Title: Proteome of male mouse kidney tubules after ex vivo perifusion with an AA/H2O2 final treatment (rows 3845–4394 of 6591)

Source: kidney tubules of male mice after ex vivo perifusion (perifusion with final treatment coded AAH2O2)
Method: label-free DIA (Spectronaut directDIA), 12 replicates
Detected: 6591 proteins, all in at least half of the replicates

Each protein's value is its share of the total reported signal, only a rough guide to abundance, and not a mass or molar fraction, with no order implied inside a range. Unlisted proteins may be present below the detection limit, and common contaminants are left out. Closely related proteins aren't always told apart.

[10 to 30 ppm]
Agap3
Agpat5
Aldoc
Als2
Arhgef5
Atp2a3
Bst2
Cbr2
Cbx1
Cc2d1b
Chmp6
Ciao1
Clip1
Cog6
Cpeb3
Cul4b
Cux1
Ddo
Dlg3
Dock7
Drosha
Dsg3
Dut
Eif2b4
Elp3
Emc9
Exosc6
Fabp1
Get4
Ghdc
Gmppa
Golph3
Hcfc2
Hps6
Hspbp1
Ikbkb
Kazn
Klhl9
L3hypdh
Larp1
Limch1
Limd1
Mad1l1
Maged1
Map2k3
Mcfd2
Mff
Mgam
Mgat3
Mrrf
Mtfmt
Mtm1
Mtmr1
Mtmr12
Ncbp3
Ndufaf5
Noc2l
Nop2
Nphs1
Nub1
Nup160
Nup205
Nxf1
Ocln
Otud4
Parn
Pcmtd1
Pds5b
Phax
Pik3cb
Pin4
Pla2g15
Ppig
Ppp2r5d
Prpf3
Psmf1
Ptbp2
Q80WR5 UPF0688 protein C1orf174 homolog
Qrich1
Rap1gap
Raver1
Rnf114
Rrp9
Rrs1
Rtf1
S100a4
Selenbp2
Setd3
Sf3b5
Sh3glb2
Slain2
Slc16a4
Slc29a3
Slc9a6
Smarca2
Smcr8
Smpd4
Sorl1
Spg21
Spty2d1
St3gal6
Stx6
Sumf1
Tasor
Tbc1d24
Tbl2
Them6
Timm17a
Tk2
Tle5
Tmed3
Tmem209
Tnfaip8
Tnpo2
Tnrc6b
Top3b
Tor1a
Tpk1
Triap1
Ttc7b
Tuba1c
Ube2v2
Ube4a
Usp33
Usp39
Usp8
Uvrag
Vkorc1l1
Vps13d
Vps52
Wbp11
Wdr11
Wdr12
Xirp2
Yrdc
Ythdc1
Zfand3
Zmat2

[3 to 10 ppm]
Aamp
Abca13
Abcb1a
Abi1
Abl2
Acot1
Acot7
Adam17
Adck5
Adgrg1
Adrm1
Afg2b
Aip
Alas1
Aldh1b1
Aldh3b1
Alg11
Alkbh5
Anapc1
Ankrd28
Ap1s3
Apba3
Apob
Arhgap32
Arid1b
Arl15
Armc8
Ate1
Atg9a
Atp6ap1
Atp6v0a2
Atp6v0c
Atp9b
Atpsckmt
Atxn2
Bak1
Baz1b
Bcar1
Bcl2
Becn1
Bgn
Bhmt
Bmp2k
Bpgm
Brd4
Bzw2
C1galt1
C9
Camlg
Cars1
Cav2
Cbx5
Cc2d1a
Ccar2
Ccdc141
Ccdc43
Ccdc86
Cd34
Cd99l2
Cdc16
Cdc26
Cdc42bpa
Cdc42bpg
Ceacam2
Celf1
Cenpa
Cep170b
Cetn3
Cfap20
Cggbp1
Chchd2
Chd5
Ciao2b
Ciao3
Clasp1
Clcn4
Cldn10
Cldnd1
Cmah
Cnnm3
Cnot11
Cnp
Coa6
Col5a1
Colgalt1
Coq2
Coq8b
Cox10
Cox11
Cplx2
Cpsf1
Cpsf2
Cpsf3
Crnkl1
Csnk2a2
Ctdsp1
Cyfip2
Cyp4a14
D2hgdh
Dcaf13
Dctn5
Dcun1d1
Dcun1d3
Ddx39a
Ddx41
Ddx56
Dennd6a
Dip2a
Dip2c
Dmxl1
Dnajc5
Dpy30
Dpyd
Dr1
Dst
Dyrk1a
Ece1
Eif2b1
Eif2b5
Eml3
Eml4
Engase
Enpp5
Epn2
Epn3
Eppk1
Esam
Esrp2
Faf1
Fam241b
Fbxw11
Fcsk
Ferry3
Fhip1b
Fkbp15
Fpgs
Frg1
Frk
Ftcd
Fuom
Gas6
Gca
Gdi1
Gnaz
Golga1
Gtf2b
Gtf2f1
Gtpbp3
Hbs1l
Heatr6
Hgh1
Hnf1b
Hnrnph1
Hook2
Hsd17b2
Htatsf1
Htt
Huwe1
Hycc1
Igtp
Ildr2
Ilkap
Ints3
Ipo4
Iqsec2
Irgm2
Isg15
Isyna1
Itch
Itfg1
Itfg2
Itgb8
Kank3
Kdsr
Kiaa0319l
Kif3a
Larp4b
Lcmt1
Ldlrap1
Lmcd1
Lrrc40
Lrrc57
Lrrc8a
Lsm4
Map1s
Map2
Mapk9
Mepce
Met
Metap1d
Mgll
Micu2
Mink1
Mon1b
Morf4l1
Mtpap
Myo1b
Myo5a
Naa30
Nat10
Ncbp1
Ncor1
Ndel1
Nfib
Ngly1
Nherf4
Nhsl2
Nhsl3
Nob1
Nrf1
Nt5dc2
Nudt16l1
Nup54
Nup88
Osbpl11
Pak1
Pak1ip1
Pak4
Pank4
Paox
Parp12
Pax8
Pbxip1
Pcbp3
Pde12
Pdpk1
Pelp1
Pex1
Pex2
Pex3
Pggt1b
Phactr4
Phlda2
Phrf1
Pigh
Pigo
Pip4p1
Pkn1
Plcb3
Plcd1
Plcd3
Plcg2
Plod2
Plrg1
Pnkp
Pofut2
Polr1c
Pom121
Pon2
Ppm1g
Ppp1r1b
Ppp2r1b
Ppp2r5e
Prcc
Prkaca
Prom2
Ptcd1
Ptcd2
Ptk7
Ptms
Ptp4a1
Ptpn13
Ptpn21
Pxdn
Pxk
Q91Z58 Uncharacterized protein C6orf132 homolog
Q9D7E4 UPF0449 protein C19orf25 homolog
Rab23
Rab25
Rab27b
Rabep2
Rad50
Ralgapa2
Ranbp6
Rassf6
Rbbp5
Rbks
Rbm15
Rbm28
Rbm6
Rbmxl1
Reep3
Rgl1
Rimoc1
Rnaseh2c
Rnf113a1
Rnf213
Rnf40
Rnf5
Rpa2
Rpl7l1
Rpp30
Rps6kb2
Rpusd4
Rufy2
Scaf1
Scaf11
Sdhaf2
Sec24b
Secisbp2
Selenof
Selenom
Selenop
Sema4d
Serpinc1
Sh3yl1
Shroom4
Siae
Skic2
Slc10a2
Slc12a9
Slc15a2
Slc25a28
Slc25a32
Slc25a44
Slc26a11
Slc30a1
Slc38a10
Slc49a4
Slk
Smarca4
Smarcb1
Smarce1
Smdt1
Smpd2
Snrpb2
Snx15
Sod3
Spag7
Spin1
Spryd7
Sra1
Srm
Srrm1
Ssrp1
Stard5
Stat5b
Stk38
Strn
Stx18
Supt16h
Svip
Sympk
Sypl2
Tacc2
Taf6
Tanc2
Tapbp
Tbck
TCAIM
Tcea3
Tcirg1
Tesc
Thbd
Thumpd1
Thumpd3
Tmem102
Tmem165
Tmem168
Tmem169
Tmsb15b2
Tmtc3
Tnpo3
Trappc11
Trim2
Trim32
Trim33
Trim56
Trmt1l
Trps1
Tsc22d1
Tsc22d2
Tspan9
Tubg1
Tvp23b
Tysnd1
Uba5
Ube3c
Ubtf
Ubxn7
Uckl1
Use1
Usp38
Usp9x
Utrn
Vipas39
Vma22
Vps13c
Vps26c
Vps50
Vps51
Vps53
Vrk1
Wdr18
Wdr26
Wdr45
Wdr48
Wdr5
Wdr77
Wnk1
Wtap
Xdh
Xpo1
Yipf5
Zc3h11a
Zc3h12c
Zcchc17
Zfp91
Znf22
Znf592
Znrd2
Zswim8